== Canis lupus PON3, Paraoxonase ==

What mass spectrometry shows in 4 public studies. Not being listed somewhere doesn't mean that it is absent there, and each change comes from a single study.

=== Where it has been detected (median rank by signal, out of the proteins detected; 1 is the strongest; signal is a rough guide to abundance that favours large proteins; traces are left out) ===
cerebrospinal fluid [rank 150 of 1000 (1 study)]

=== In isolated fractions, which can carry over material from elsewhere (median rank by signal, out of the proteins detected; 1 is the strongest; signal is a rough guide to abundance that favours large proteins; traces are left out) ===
cerebrospinal fluid, SEC fraction 4 [rank 94 of 1100 (1 study)]
cerebrospinal fluid, SEC fraction 5 [rank 100 of 1200 (1 study)]
blood serum, depleted of abundant proteins [rank 82 of 370 (1 study)]
cerebrospinal fluid, extracellular vesicles [rank 160 of 1300 (1 study)]
cerebrospinal fluid, depleted of abundant proteins [rank 160 of 1100 (1 study)]
cecum, mucus [rank 660 of 2700 (1 study)]
distal colon, mucus [rank 910 of 3600 (1 study)]

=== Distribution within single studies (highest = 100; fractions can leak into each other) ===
fractions of cerebrospinal fluid: SEC fraction 4 100, SEC fraction 5 65, whole 42, depleted of abundant proteins 39, down to extracellular vesicles 38

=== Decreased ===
uncomplicated babesiosis vs healthy [serum of domestic dogs]: 1.9-fold (n=18)
complicated babesiosis vs healthy [serum of domestic dogs]: 1.9-fold (n=14)

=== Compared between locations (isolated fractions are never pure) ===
SEC fraction 3 vs SEC fraction 4 [pooled cerebrospinal fluid from dogs]: 3.9-fold lower (n=3)